Danio rerio ncam1a (NCAM)

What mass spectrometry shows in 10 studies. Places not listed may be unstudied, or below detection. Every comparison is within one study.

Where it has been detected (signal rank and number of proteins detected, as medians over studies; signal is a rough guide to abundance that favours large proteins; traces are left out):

• eye  rank 220 of 1700 (2 studies, 210 to 230)
• larva  rank 340 of 3700 (2 studies, 310 to 370)
• tectum and habenula  rank 220 of 720 (1 study)
• telencephalon  rank 240 of 700 (1 study)
• medulla oblongata  rank 290 of 580 (1 study)
• embryo  rank 900 of 4600 (2 studies, 790 to 1000)
• larval trunk  rank 1700 of 5700 (1 study)
• PAC2 cells  rank 2900 of 6400 (1 study)
• atrium  rank 3400 of 5300 (1 study)

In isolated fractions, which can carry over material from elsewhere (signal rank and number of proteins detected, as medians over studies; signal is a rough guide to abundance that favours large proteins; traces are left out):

• retina photoreceptors, outer segments  rank 79 of 1000 (1 study)

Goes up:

• day 14 (stationary phase) vs day 8 (exponential phase) [zebrafish PAC2 embryonic cell line cultured cells]: 1.8× (n=4)
• day 28 (late stationary phase) vs day 4 (early exponential phase) [zebrafish PAC2 embryonic cell line cultured cells]: 2.7× (n=3)